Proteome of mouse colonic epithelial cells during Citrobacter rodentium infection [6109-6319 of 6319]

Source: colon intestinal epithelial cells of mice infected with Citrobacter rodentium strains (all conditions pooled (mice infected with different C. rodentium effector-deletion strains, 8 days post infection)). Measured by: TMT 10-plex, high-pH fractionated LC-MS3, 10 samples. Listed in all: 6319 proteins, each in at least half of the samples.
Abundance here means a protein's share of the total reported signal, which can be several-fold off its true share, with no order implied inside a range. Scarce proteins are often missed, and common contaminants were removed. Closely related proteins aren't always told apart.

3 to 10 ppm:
Gene	Protein name	Organism
Ablim3	Actin-binding LIM protein 3	Mus musculus
accD	Acetyl-coenzyme A carboxylase carboxyl transferase subunit beta	Citrobacter rodentium
adhC	S-(hydroxymethyl)glutathione dehydrogenase	Citrobacter rodentium
Ankrd44	Serine/threonine-protein phosphatase 6 regulatory ankyrin repeat subunit B	Mus musculus
Arvcf	Splicing regulator ARVCF	Mus musculus
asnA	Aspartate--ammonia ligase	Citrobacter rodentium
Atoh1	Transcription factor Atoh1	Mus musculus
Atp6v1g1	V-type proton ATPase subunit G 1	Mus musculus
Atp8a2	Phospholipid-transporting ATPase IB	Mus musculus
atpG	ATP synthase gamma chain	Citrobacter rodentium
Azi2	5-azacytidine-induced protein 2	Mus musculus
bamB	Outer membrane protein assembly factor BamB	Citrobacter rodentium
Best2	Bestrophin-2	Mus musculus
Brwd1	Bromodomain and WD repeat-containing protein 1	Mus musculus
Caskin2	Caskin-2	Mus musculus
Cd1d1	Antigen-presenting glycoprotein CD1d1	Mus musculus
Cela2a	Chymotrypsin-like elastase family member 2A	Mus musculus
Cenpe	Centromere-associated protein E	Mus musculus
Cenpo	Centromere protein O	Mus musculus
Cep162	Centrosomal protein of 162 kDa	Mus musculus
Ciao3	Cytosolic iron-sulfur assembly component 3	Mus musculus
Cldn23	Claudin-23	Mus musculus
Clk1	Dual specificity protein kinase CLK1	Mus musculus
Cnnm3	Metal transporter CNNM3	Mus musculus
Cntrl	Centriolin	Mus musculus
Col1a1	Collagen alpha-1(I) chain	Mus musculus
Col1a2	Collagen alpha-2(I) chain	Mus musculus
Crls1	Cardiolipin synthase (CMP-forming)	Mus musculus
cyoA	Ubiquinol oxidase subunit 2	Citrobacter rodentium
Cyp4b1	Cytochrome P450 4B1	Mus musculus
Cyria	CYFIP-related Rac1 interactor A	Mus musculus
cysC	Adenylyl-sulfate kinase	Citrobacter rodentium
Dcaf11	DDB1- and CUL4-associated factor 11	Mus musculus
Dffa	DNA fragmentation factor subunit alpha	Mus musculus
Dgkq	Diacylglycerol kinase theta	Mus musculus
dksA	RNA polymerase-binding transcription factor DksA	Citrobacter rodentium
Dnajc28	DnaJ homolog subfamily C member 28	Mus musculus
Dusp11	RNA/RNP complex-1-interacting phosphatase	Mus musculus
Egln1	Egl nine homolog 1	Mus musculus
Eif2b5	Translation initiation factor eIF2B subunit epsilon	Mus musculus
Ell	RNA polymerase II elongation factor ELL	Mus musculus
Epx	Eosinophil peroxidase	Mus musculus
Esco1	N-acetyltransferase ESCO1	Mus musculus
Ess2	Splicing factor ESS-2 homolog	Mus musculus
fabI	Enoyl-[acyl-carrier-protein] reductase	Citrobacter rodentium
fabZ	3-hydroxyacyl-[acyl-carrier-protein] dehydratase FabZ	Citrobacter rodentium
Fam107b	Protein FAM107B	Mus musculus
Fbxo45	F-box/SPRY domain-containing protein 1	Mus musculus
Fbxo6	F-box only protein 6	Mus musculus
fdhE	Protein FdhE homolog	Citrobacter rodentium
Flvcr1	Choline/ethanolamine transporter FLVCR1	Mus musculus
Fundc1	FUN14 domain-containing protein 1	Mus musculus
galM	Aldose 1-epimerase	Citrobacter rodentium
Gfod2	Glucose-fructose oxidoreductase domain-containing protein 2	Mus musculus
Gimap4	GTPase IMAP family member 4	Mus musculus
gloA	Lactoylglutathione lyase	Citrobacter rodentium
Gpatch2	G patch domain-containing protein 2	Mus musculus
gpmI	2,3-bisphosphoglycerate-independent phosphoglycerate mutase	Citrobacter rodentium
guaB	Inosine-5'-monophosphate dehydrogenase	Citrobacter rodentium
gyrA	DNA gyrase subunit A	Citrobacter rodentium
Hdac4	Histone deacetylase 4	Mus musculus
hisG	ATP phosphoribosyltransferase	Citrobacter rodentium
hmpA	Flavohemoprotein	Citrobacter rodentium
Hsd17b13	17-beta-hydroxysteroid dehydrogenase 13	Mus musculus
iscR	HTH-type transcriptional regulator IscR	Citrobacter rodentium
Itgb5	Integrin beta-5	Mus musculus
Jund	Transcription factor JunD	Mus musculus
Kif21b	Kinesin-like protein KIF21B	Mus musculus
Kif5c	Kinesin heavy chain isoform 5C	Mus musculus
Lama4	Laminin subunit alpha-4	Mus musculus
Llgl1	Lethal(2) giant larvae protein homolog 1	Mus musculus
Lnx1	E3 ubiquitin-protein ligase LNX	Mus musculus
Lrp6	Low-density lipoprotein receptor-related protein 6	Mus musculus
Lrrc41	Leucine-rich repeat-containing protein 41	Mus musculus
Lsp1	Lymphocyte-specific protein 1	Mus musculus
Ltbp4	Latent-transforming growth factor beta-binding protein 4	Mus musculus
Ltbr	Tumor necrosis factor receptor superfamily member 3	Mus musculus
lysC	Aspartokinase	Citrobacter rodentium
Lztfl1	Leucine zipper transcription factor-like protein 1	Mus musculus
Map3k7	Mitogen-activated protein kinase kinase kinase 7	Mus musculus
Mcrip2	MAPK regulated corepressor interacting protein 2	Mus musculus
Med26	Mediator of RNA polymerase II transcription subunit 26	Mus musculus
metB	Cystathionine gamma-synthase	Citrobacter rodentium
metE	5-methyltetrahydropteroyltriglutamate--homocysteine methyltransferase	Citrobacter rodentium
metH	Methionine synthase	Citrobacter rodentium
Mettl16	RNA N(6)-adenosine-methyltransferase METTL16	Mus musculus
mglB	D-galactose ABC transporter, substrate-binding protein	Citrobacter rodentium
Mindy2	Ubiquitin carboxyl-terminal hydrolase MINDY-2	Mus musculus
Mitd1	MIT domain-containing protein 1	Mus musculus
Nbr1	Next to BRCA1 gene 1 protein	Mus musculus
Ncapd3	Condensin-2 complex subunit D3	Mus musculus
Ndfip1	NEDD4 family-interacting protein 1	Mus musculus
ndh	NADH dehydrogenase	Citrobacter rodentium
Nectin4	Nectin-4	Mus musculus
nemA	N-ethylmaleimide reductase	Citrobacter rodentium
Nr3c2	Mineralocorticoid receptor	Mus musculus
Nus1	Dehydrodolichyl diphosphate synthase complex subunit Nus1	Mus musculus
Ofd1	Centriole and centriolar satellite protein OFD1	Mus musculus
Pank4	4'-phosphopantetheine phosphatase	Mus musculus
Peds1	Plasmanylethanolamine desaturase 1	Mus musculus
pepQ	Xaa-Pro dipeptidase	Citrobacter rodentium
phnA	Uncharacterized protein	Citrobacter rodentium
Pip5k1a	Phosphatidylinositol 4-phosphate 5-kinase type-1 alpha	Mus musculus
Pip5k1b	Phosphatidylinositol 4-phosphate 5-kinase type-1 beta	Mus musculus
Pola1	DNA polymerase alpha catalytic subunit	Mus musculus
ppsA	Phosphoenolpyruvate synthase	Citrobacter rodentium
Prkcz	Protein kinase C zeta type	Mus musculus
proP	RNA chaperone ProQ	Citrobacter rodentium
Ptpn18	Tyrosine-protein phosphatase non-receptor type 18	Mus musculus
Pus7	Pseudouridylate synthase 7 homolog	Mus musculus
pykA	Pyruvate kinase	Citrobacter rodentium
Q93FJ4	T3SS chaperone CesD2	Citrobacter rodentium
Rab29	Ras-related protein Rab-7L1	Mus musculus
Rbl2	Retinoblastoma-like protein 2	Mus musculus
Rfx5	DNA-binding protein Rfx5	Mus musculus
Rnf25	E3 ubiquitin-protein ligase RNF25	Mus musculus
ROD_07681	Pectinesterase	Citrobacter rodentium
ROD_08211	Putative exported protein	Citrobacter rodentium
ROD_08351	ABC transporter, substrate-binding protein	Citrobacter rodentium
ROD_11651	Putative nucleotide-binding protein	Citrobacter rodentium
ROD_12721	Putative glucose-6-phosphate 1-epimerase	Citrobacter rodentium
ROD_35911	Ubiquinone biosynthesis accessory factor UbiK	Citrobacter rodentium
ROD_38501	Alcohol dehydrogenase	Citrobacter rodentium
ROD_41031	Uncharacterized protein	Citrobacter rodentium
ROD_46831	Putative phospholipid-binding protein	Citrobacter rodentium
ROD_50781	ABC transporter, ATP-binding protein	Citrobacter rodentium
rpe	Ribulose-phosphate 3-epimerase	Citrobacter rodentium
Rsrc2	Arginine/serine-rich coiled-coil protein 2	Mus musculus
Samd1	Sterile alpha motif domain-containing protein 1	Mus musculus
Scml4	Sex comb on midleg-like protein 4	Mus musculus
Shisa2	Protein shisa-2 homolog	Mus musculus
Sirt4	NAD-dependent protein lipoamidase sirtuin-4, mitochondrial	Mus musculus
Slc41a3	Solute carrier family 41 member 3	Mus musculus
Smpdl3b	Acid sphingomyelinase-like phosphodiesterase 3b	Mus musculus
Sms	Spermine synthase	Mus musculus
Smug1	Single-strand selective monofunctional uracil DNA glycosylase	Mus musculus
Sorcs2	VPS10 domain-containing receptor SorCS2	Mus musculus
Spag7	Sperm-associated antigen 7	Mus musculus
Spats2	Spermatogenesis-associated serine-rich protein 2	Mus musculus
Spire2	Protein spire homolog 2	Mus musculus
Sppl3	Signal peptide peptidase-like 3	Mus musculus
Sptb	Spectrin beta chain, erythrocytic	Mus musculus
Stxbp5	Syntaxin-binding protein 5	Mus musculus
sufC	ABC transport ATP-binding protein (Component of SufBCD complex)	Citrobacter rodentium
Sumf1	Formylglycine-generating enzyme	Mus musculus
Tbc1d2b	TBC1 domain family member 2B	Mus musculus
Tbcc	Tubulin-specific chaperone C	Mus musculus
Tepsin	AP-4 complex accessory subunit Tepsin	Mus musculus
Tipin	TIMELESS-interacting protein	Mus musculus
tolC	Outer membrane protein TolC	Citrobacter rodentium
Tp53bp2	Apoptosis-stimulating of p53 protein 2	Mus musculus
Tprg1l	Tumor protein p63-regulated gene 1-like protein	Mus musculus
Trim34a	E3 ubiquitin-protein ligase TRIM34A	Mus musculus
Ttf2	Transcription termination factor 2	Mus musculus
Twnk	Twinkle mtDNA helicase	Mus musculus
upp	Uracil phosphoribosyltransferase	Citrobacter rodentium
Usp42	Ubiquitin carboxyl-terminal hydrolase 42	Mus musculus
uspE	Universal stress protein E	Citrobacter rodentium
Wdr55	WD repeat-containing protein 55	Mus musculus
Wdr59	GATOR2 complex protein WDR59	Mus musculus
Whr1	Winged helix repair factor 1	Mus musculus
Xpc	DNA repair protein complementing XP-C cells homolog	Mus musculus
Zfyve27	Protrudin	Mus musculus
Zkscan3	Zinc finger protein with KRAB and SCAN domains 3	Mus musculus
Znf280d	Zinc finger protein 280D	Mus musculus
Znf672	Zinc finger protein 672	Mus musculus
Zng1	Zinc-regulated GTPase metalloprotein activator 1	Mus musculus

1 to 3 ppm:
Gene	Description	Matched species
Ablim2	Actin-binding LIM protein 2	Mus musculus
Actr6	Actin-related protein 6	Mus musculus
Ambra1	Activating molecule in BECN1-regulated autophagy protein 1	Mus musculus
aroG	Phospho-2-dehydro-3-deoxyheptonate aldolase	Citrobacter rodentium
asnS	Asparagine--tRNA ligase	Citrobacter rodentium
Cdca2	Cell division cycle-associated protein 2	Mus musculus
Cenpn	Centromere protein N	Mus musculus
Cep128	Centrosomal protein of 128 kDa	Mus musculus
cirA	Colicin I TonB-dependent receptor	Citrobacter rodentium
Creb3l4	Cyclic AMP-responsive element-binding protein 3-like protein 4	Mus musculus
Cybb	NADPH oxidase 2	Mus musculus
Dlgap4	Disks large-associated protein 4	Mus musculus
Epha4	Ephrin type-A receptor 4	Mus musculus
fabA	3-hydroxydecanoyl-[acyl-carrier-protein] dehydratase	Citrobacter rodentium
frdA	Fumarate reductase flavoprotein subunit	Citrobacter rodentium
Frmd4a	FERM domain-containing protein 4A	Mus musculus
Fry	Protein furry homolog	Mus musculus
ftnA	Ferritin	Citrobacter rodentium
glnS	Glutamine--tRNA ligase	Citrobacter rodentium
Gnai1	Guanine nucleotide-binding protein G(i) subunit alpha-1	Mus musculus
Gpam	Glycerol-3-phosphate acyltransferase 1, mitochondrial	Mus musculus
hisB	Histidine biosynthesis bifunctional protein HisB	Citrobacter rodentium
Hspbp1	Hsp70-binding protein 1	Mus musculus
Hyls1	Centriolar and ciliogenesis-associated protein HYLS1	Mus musculus
Jun	Transcription factor Jun	Mus musculus
lpoA	Penicillin-binding protein activator LpoA	Citrobacter rodentium
Mrfap1	MORF4 family-associated protein 1	Mus musculus
mtn	5'-methylthioadenosine/S-adenosylhomocysteine nucleosidase	Citrobacter rodentium
Nf1	Neurofibromin	Mus musculus
Pacsin3	Protein kinase C and casein kinase II substrate protein 3	Mus musculus
phoE	Outer membrane pore protein E	Citrobacter rodentium
Plekha1	Pleckstrin homology domain-containing family A member 1	Mus musculus
Pus10	tRNA pseudouridine synthase Pus10	Mus musculus
Pxk	PX domain-containing protein kinase-like protein	Mus musculus
ribH	6,7-dimethyl-8-ribityllumazine synthase	Citrobacter rodentium
Rnf115	E3 ubiquitin-protein ligase RNF115	Mus musculus
ROD_11981	Thioredoxin domain-containing protein	Citrobacter rodentium
ROD_12011	ABC transporter, periplasmic binding component	Citrobacter rodentium
Slc41a2	Solute carrier family 41 member 2	Mus musculus
slyA	Transcriptional regulator SlyA	Citrobacter rodentium
slyD	Peptidyl-prolyl cis-trans isomerase	Citrobacter rodentium
Snrnp27	U4/U6.U5 small nuclear ribonucleoprotein 27 kDa protein	Mus musculus

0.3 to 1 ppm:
Gene	Description
Foxd2	Forkhead box protein D2
Tubb4a	Tubulin beta-4A chain